Plasmodium falciparum PF3D7_0921600, Tetratricopeptide repeat protein, putative [Q8I2T7]

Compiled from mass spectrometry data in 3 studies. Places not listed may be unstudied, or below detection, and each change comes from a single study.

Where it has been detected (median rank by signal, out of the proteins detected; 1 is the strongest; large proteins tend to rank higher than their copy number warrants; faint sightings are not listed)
• gametocytes: rank 1900 of 4300 (1 study)
• asexual blood stage (Plasmodium falciparum with Homo sapiens): rank 2500 of 5900 (1 study)
• cultured cells: rank 2200 of 3800 (2 studies, 2000 to 2300)